Title: Growth-rate effect on the proteome of formate-limited Cupriavidus necator H16: 0.25 versus 0.05 per hour

Cupriavidus necator H16 can grow on formate as its only carbon and energy source. It oxidizes formate to CO2 with formate dehydrogenases and fixes CO2 through the Calvin-Benson-Bassham cycle. Cells from formate-limited chemostats at a dilution rate of 0.25 per hour are compared with cells at 0.05 per hour. Whole-cell proteomes were measured by label-free mass spectrometry.

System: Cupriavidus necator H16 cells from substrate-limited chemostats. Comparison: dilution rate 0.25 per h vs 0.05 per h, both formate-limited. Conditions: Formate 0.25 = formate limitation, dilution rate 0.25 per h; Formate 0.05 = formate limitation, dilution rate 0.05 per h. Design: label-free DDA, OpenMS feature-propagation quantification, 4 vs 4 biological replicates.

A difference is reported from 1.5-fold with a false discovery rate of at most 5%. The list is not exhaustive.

Of 4108 proteins compared, 50 were higher and 96 lower in “Formate 0.25” than in “Formate 0.05”.

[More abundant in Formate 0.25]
H16_B1279 Cytochrome P450  26×
ccmL Cytochrome c-type biogenesis protein  12×
PHG189 Putative phage-type integrase  11×
PHG264 Hemerythrin domain-containing protein  8×
cyoA1 Ubiquinol oxidase subunit 2  7.8×
H16_B1432 Universal stress protein  6.9×
adh Alcohol dehydrogenase  6.9×
PHG228 Universal stress protein  6.5×
metE 5-methyltetrahydropteroyltriglutamate--homocysteine methyltransferase  5.8×
hmp Flavohemoprotein  5.5×
uraD 2-oxo-4-hydroxy-4-carboxy-5-ureidoimidazoline decarboxylase  5×
phaP2 Phasin  4.4×
rplR Large ribosomal subunit protein uL18  4.1×
H16_B0846 LysR family transcriptional regulator  4×
H16_A1213 DUF465 domain-containing protein  3.9×
rplO Large ribosomal subunit protein uL15  3.8×
copA Copper resistance protein A, multi-copper oxidase  3.3×
H16_A2895 NAD(P)-dependent oxidoreductase  3.3×
fdhD Sulfur carrier protein FdhD  3.2×
fbp2 Fructose-1,6-bisphosphatase class 1 2  3.2×
clpB2 ATP-dependent protease Clp, ATPase subunit  3.1×
cisY Citrate synthase  3.1×
hemN Oxygen-independent coproporphyrinogen III oxidase  3×
phaP3 Phasin (PHA-granule associated protein)  2.9×
rsuA1 Dual-specificity RNA pseudouridine synthase RluF  2.9×
carA Carbamoyl phosphate synthase small chain  2.9×
cbbTC Transketolase, chromosomal  2.8×
lysS Lysine--tRNA ligase  2.8×
cbbKC Phosphoglycerate kinase, chromosomal  2.7×
fdsB Formate dehydrogenase beta subunit  2.6×
nfnB1 Putative NADH dehydrogenase/NAD(P)H nitroreductase H16_A1142  2.5×
H16_B2579 Cold shock-like protein CspA  2.5×
ilvC Ketol-acid reductoisomerase (NADP(+))  2.4×
thrC Threonine synthase  2.4×
cfxP Phosphoribulokinase, chromosomal  2.4×
fusA Elongation factor G  2.3×
gmd GDP-mannose 4,6-dehydratase  2.2×
cbbTP Transketolase, plasmid  2.1×
htpG Chaperone protein HtpG  2.1×
asd Aspartate-semialdehyde dehydrogenase  2.1×
rplS Large ribosomal subunit protein bL19  2.1×
cbbKP Phosphoglycerate kinase, plasmid  2.1×
H16_B0777 Flavoprotein FAD oxidoreductase  2×
aspS Aspartate--tRNA(Asp/Asn) ligase  2×
icd2 Isocitrate dehydrogenase [NADP]  2×
thrA Homoserine dehydrogenase  1.9×
rho Transcription termination factor Rho  1.9×
H16_A2662 PLP-dependent aminotransferase family protein  1.9×
rplI Large ribosomal subunit protein bL9  1.8×
purM Phosphoribosylformylglycinamidine cyclo-ligase  1.7×

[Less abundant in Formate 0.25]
citE4 Citrate lyase beta subunit  34×
bkdA2 2-Oxoisovalerate dehydrogenase E1 component,beta subunit  32×
H16_A2775 Hypothetical membrane spanning protein  31×
H16_B0050 Phosphoribosyltransferase  24×
H16_A2129 UPF0173 metal-dependent hydrolase H16_A2129  22×
H16_A2516 Hypothetical membrane spanning protein  20×
H16_B2491 DUF427 domain-containing protein  19×
H16_B0105 Ferredoxin  15×
H16_B2349 Response regulator-like protein containing sigma54 activator and Fis-type DNA-binding domains  13×
pqqC1 Pyrroloquinoline-quinone synthase  11×
H16_B1969 Uncharacterized protein  11×
H16_A0061 TetR/AcrR family transcriptional regulator  10×
H16_B2076 DUF3300 domain-containing protein  9.8×
H16_A0431 Putative pterin-4-alpha-carbinolamine dehydratase  9.6×
H16_A3055 Glyoxalase  8.8×
H16_B1145 Uncharacterized protein  8.8×
H16_B2402 DUF3606 domain-containing protein  8×
coxG1 Carbon monoxide dehydrogenase  7.2×
H16_A2157 DUF5666 domain-containing protein  7.2×
H16_B0794 TRAP-type transporter, periplasmic component  7×
H16_B1405 Carboxymuconolactone decarboxylase family protein  6.8×
tssB Type VI secretion system contractile sheath small subunit  6.7×
phaP4 Phasin (PHA-granule associated protein)  6.7×
H16_A0496 DUF5666 domain-containing protein  6.7×
H16_B1934 Phasin family protein  6.4×
H16_A0106 Lactoylglutathione lyase or related lyase  6.1×
ansA Asparaginase  6×
H16_B0701 UPF0229 protein H16_B0701  6×
paaI2 Medium/long-chain acyl-CoA thioesterase YigI  5.9×
H16_B2432 Type VI secretion system tube protein Hcp  5.8×
H16_A2161 Universal stress protein  5.7×
H16_B0221 Uncharacterized protein  5.6×
H16_A0960 Uncharacterized protein  5.4×
H16_A2011 Pyridoxamine 5'-phosphate oxidase family protein  5.3×
H16_A1917 Glutamine amidotransferase  5.3×
H16_A1649 3-Demethylubiquinone-9 3-methyltransferase  5.2×
H16_A1520 ABC-type transporter, periplasmic component: HAAT family  5.1×
H16_B2498 Intracellular protease/amidase  5×
lysM Potassium binding protein Kbp  4.9×
caa carbonic anhydrase  4.9×
H16_B1920 Hydrolase  4.8×
H16_B1944 Hydrolase  4.8×
tssC Type VI secretion system contractile sheath large subunit  4.7×
H16_B0068 NADP oxidoreductase  4.6×
fabI2 Enoyl-[acyl-carrier-protein] reductase [NADH]  4.6×
H16_B1645 VOC family protein  4.4×
H16_B1793 Probable extra-cytoplasmic solute receptor  4.4×
asdA Aminotransferase  4.3×
H16_B2025 Cold shock-like protein CspA  4.3×
H16_A3298 ABC transporter substrate-binding protein  4.3×
pilM Type IV pilus assembly protein PilM  4.2×
H16_A0619 Hydrolase  4.1×
H16_B2345 PRC-barrel domain containing protein  4×
coxS1 (2Fe-2S)-binding protein  3.8×
H16_B1950 2-aminoethylphosphonate ABC transporter substrate-binding protein  3.7×
H16_A0158 DUF1840 domain-containing protein  3.6×
H16_B1984 SDR family oxidoreductase  3.5×
coxM1 Carbon monoxide dehydrogenase homolog, medium chain  3.5×
H16_A0398 Uncharacterized conserved protein  3.4×
H16_B1381 Uncharacterized protein  3.4×
pilJ Methyl-accepting chemotaxis protein  3.3×
ibpA1 Hsp20/alpha crystallin family protein  3.3×
H16_B0826 Glutamine cyclotransferase  3.3×
H16_A1648 Glutathione S-transferase  3.2×
H16_A2215 Dienelactone hydrolase family protein  3.1×
eda 2-dehydro-3-deoxy-phosphogluconate aldolase  3.1×
H16_A0171 Dehydrogenase with different specificities (Related to short-chain alcohol dehydrogenases)  3.1×
fbaB Probable fructose-bisphosphate aldolase class 1  3.1×
H16_B2439 Probable extra-cytoplasmic solute receptor  3×
H16_A0289 ABC transporter permease  3×
H16_B1585 YciI family protein  3×
H16_A3102 Glutathione peroxidase  2.9×
hchA Protein deglycase HchA  2.9×
minE Cell division topological specificity factor  2.8×
H16_B1202 Aldo/keto oxidoreductase  2.8×
H16_B1448 Probable extra-cytoplasmic solute receptor  2.8×
H16_A1714 MaoC family dehydratase  2.8×
H16_A1926 DUF1993 domain-containing protein  2.7×
H16_A3718 Probable extra-cytoplasmic solute receptor,putative component of transport system, tripartite tricarboxylate transport (TTT) family  2.7×
H16_B0054 GntR family transcriptional regulator  2.7×
H16_A1592 Hypothetical membrane spanning protein  2.6×
hoxI Cyclic nucleotide-binding domain-containing protein  2.5×
H16_A3660 ABC transporter substrate-binding protein  2.5×
H16_A3701 LysM peptidoglycan-binding domain-containing protein  2.5×
ppiA Peptidyl-prolyl cis-trans isomerase  2.5×
H16_A2803 Class I SAM-dependent methyltransferase  2.4×
H16_B0756 Enoyl-CoA hydratase  2.4×
H16_A3285 Probable extra-cytoplasmic solute receptor  2.3×
H16_A1165 Fe-S assembly protein IscX  2.3×
phaB Acetoacetyl-CoA reductase  2.3×
H16_A1090 Glutathione S-transferase  2.3×
tdcB Threo-3-hydroxy-L-aspartate ammonia-lyase  2.2×
H16_A3655 ABC transporter substrate-binding protein  2.2×
H16_A3330 Alcohol dehydrogenase  2.1×
pilT Type IV pilus twitching motility protein PilT  1.9×
hupB3 DNA-binding protein HU family  1.9×

Faster growth on formate brings up ribosomal proteins (uL18, uL15, bL19), consistent with a larger translation machinery. Calvin-Benson-Bassham cycle enzymes rise as well: chromosomal transketolase, phosphoglycerate kinase and phosphoribulokinase, along with fructose-1,6-bisphosphatase. The phasin PhaP4 and the type VI secretion protein TssB fall.